Title: 5567447 Gelsolin precursor in Aedes aegypti

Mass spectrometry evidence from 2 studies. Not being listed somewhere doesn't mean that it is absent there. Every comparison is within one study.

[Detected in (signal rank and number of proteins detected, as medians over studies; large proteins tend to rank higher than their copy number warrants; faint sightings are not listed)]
* Aag-2 cells  rank 200 of 1400 (1 study)
* Aag-2 cells (Aedes aegypti with Chikungunya virus)  rank 210 of 1300 (1 study)
* larva  rank 190 of 860 (1 study)